# UFD4 (Ubiquitin fusion degradation protein 4), Saccharomyces cerevisiae [P33202]

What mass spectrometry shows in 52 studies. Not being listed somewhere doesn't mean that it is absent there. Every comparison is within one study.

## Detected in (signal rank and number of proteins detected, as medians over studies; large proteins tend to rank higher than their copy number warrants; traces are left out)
* colonies: no. 1200 of 2500 (1 study)
* meiotic cells: no. 1300 of 2600 (1 study)
* cultured cells: no. 1500 of 3500 (48 studies, middle half 1200 to 2100)

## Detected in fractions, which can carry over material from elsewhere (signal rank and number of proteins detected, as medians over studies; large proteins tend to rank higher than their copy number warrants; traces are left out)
* cultured cells, chromatin: no. 620 of 4600 (1 study)
* cultured cells, insoluble fraction: no. 790 of 3300 (1 study)
* cultured cells, soluble fraction: no. 780 of 2700 (1 study)

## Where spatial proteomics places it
* cytosol: yeast cells

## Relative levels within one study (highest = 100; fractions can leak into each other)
* fractions of cultured cells: cytosol 100, 78,000 g pellet 17, 24,000 g pellet 16, 12,000 g pellet 14, down to 3,000 g pellet 11

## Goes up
* 42 °C for 30 min vs 25 °C, Hsf1-depleted Msn2/4-deleted cells, in Saccharomyces cerevisiae anchor-away strain cells: 1.9-fold (n=3)
* rrp6 deletion vs wild type, both naive, in Saccharomyces cerevisiae BY4741 rrp6 deletion cells vs Saccharomyces cerevisiae BY4741 wild-type cells: 1.8-fold (n=4)

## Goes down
* psr1 psr2 double deletion vs wild type, in Saccharomyces cerevisiae P1 strain colonies grown 4 days on GMA medium: 2.3-fold (n=3)